Title: JEQ12_012566 Inactive C-alpha-formylglycine-generating enzyme 2 in Ovis aries

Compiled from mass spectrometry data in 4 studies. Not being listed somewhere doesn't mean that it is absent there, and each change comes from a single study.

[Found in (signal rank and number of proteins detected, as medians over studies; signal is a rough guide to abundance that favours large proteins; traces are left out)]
- sperm — no. 130 of 580 (1 study)
- liver — no. 440 of 4800 (1 study)
- lymphatic muscle cells — no. 280 of 770 (1 study)

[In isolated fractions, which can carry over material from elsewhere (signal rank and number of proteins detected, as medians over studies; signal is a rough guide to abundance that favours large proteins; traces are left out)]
- amniotic epithelial cells, culture medium — no. 540 of 2400 (1 study)